# Proteins co-purifying with FLAG-tagged GTF3C1 from mouse embryonic stem cells

GTF3C1 is the largest subunit of TFIIIC, the six-subunit factor that recognizes internal promoter elements of RNA polymerase III genes such as tRNA genes and tRNA-derived SINE B2 retrotransposons, and then helps recruit TFIIIB to start transcription. FLAG-tagged GTF3C1 was immunoprecipitated with anti-FLAG antibody from mouse embryonic stem cell lysates. It was compared with the same anti-FLAG pull-down from control cells to find proteins that co-purify with TFIIIC.

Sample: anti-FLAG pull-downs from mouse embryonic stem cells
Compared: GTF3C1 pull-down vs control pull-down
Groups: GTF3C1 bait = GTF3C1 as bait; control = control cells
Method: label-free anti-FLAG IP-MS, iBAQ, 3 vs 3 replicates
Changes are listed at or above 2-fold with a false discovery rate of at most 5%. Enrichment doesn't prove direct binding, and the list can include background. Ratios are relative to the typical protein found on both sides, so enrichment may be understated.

Of 93 proteins tested, 47 were enriched.

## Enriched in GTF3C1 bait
gene name	protein	fold change	same direction in
H3c2/H3-3a/H3c1/…	Histone H3.2	15x	3/3
Hist1h2bp/H2bc12/H2bc4/…	Histone H2B type 1-P	14x	3/3
Rps4x	Small ribosomal subunit protein eS4	13x	3/3
H4c1	Histone H4	13x	3/3

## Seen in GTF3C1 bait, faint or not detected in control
symbol	description	replicates detected
Gtf3c3	General transcription factor IIIC, polypeptide 3	3/3
Gtf3c1	General transcription factor 3C polypeptide 1	3/3
Gtf3c5	General transcription factor 3C polypeptide 5	3/3
Gtf3c2	General transcription factor 3C polypeptide 2	3/3
Gtf3c4	General transcription factor 3C polypeptide 4	3/3
Gtf3c6	General transcription factor 3C polypeptide 6	3/3
Rplp2	Large ribosomal subunit protein P2	3/3
Rps28	Small ribosomal subunit protein eS28	3/3
Cbx3	Chromobox protein homolog 3	3/3
Rpl38	Large ribosomal subunit protein eL38	3/3
Rps18	Small ribosomal subunit protein uS13	3/3
Rps8	Small ribosomal subunit protein eS8	3/3
Rps25	Small ribosomal subunit protein eS25	3/3
Rps3	Small ribosomal subunit protein uS3	3/3
Rps9	Small ribosomal subunit protein uS4	3/3
Rpl27a	Large ribosomal subunit protein uL15	3/3
Rpl11	Large ribosomal subunit protein uL5	3/3
Rps12	Small ribosomal subunit protein eS12	3/3
Rps16	Small ribosomal subunit protein uS9	3/3
H2az2/H2az1	Histone H2A.V	3/3
Rpl35	Large ribosomal subunit protein uL29	3/3
Rpl14	Large ribosomal subunit protein eL14	3/3
Adnp	Activity-dependent neuroprotector homeobox protein	3/3
Rpsa	Small ribosomal subunit protein uS2	3/3
Rpl19	Large ribosomal subunit protein eL19	3/3
Rps19	Small ribosomal subunit protein eS19	3/3
Rps21	Small ribosomal subunit protein eS21	3/3
Rps27	Small ribosomal subunit protein eS27	3/3
Rpl34	Large ribosomal subunit protein eL34	3/3
Rpl7a	Large ribosomal subunit protein eL8	3/3
Rps6	Small ribosomal subunit protein eS6	3/3
Rpl23	Large ribosomal subunit protein uL14	3/3
Rpl5	Large ribosomal subunit protein uL18	3/3
Rpl6	Large ribosomal subunit protein eL6	3/3
Rack1	Small ribosomal subunit protein RACK1	3/3
Zmym2	Zinc finger MYM-type protein 2	3/3
Rpl4	Large ribosomal subunit protein uL4	3/3
Rps15	Small ribosomal subunit protein uS19	3/3
Chd4	Chromodomain-helicase-DNA-binding protein 4	3/3
Rpl23a	Large ribosomal subunit protein uL23	3/3
Tubb5/Tubb2b/Tubb2a/…	Tubulin beta-5 chain	3/3
Rpl10/Rpl10l	Large ribosomal subunit protein uL16	3/3
Rpl36	Large ribosomal subunit protein eL36	3/3

All six TFIIIC subunits, GTF3C1 to GTF3C6, were detected only with the tagged bait, so the whole complex was captured. CBX3 (HP1γ), a component of the ChAHP complex together with ADNP and CHD4, also co-purified only with GTF3C1. Histones and ribosomal proteins are frequent background in pull-downs, so their enrichment may reflect chromatin or nonspecific carry-over rather than direct binding.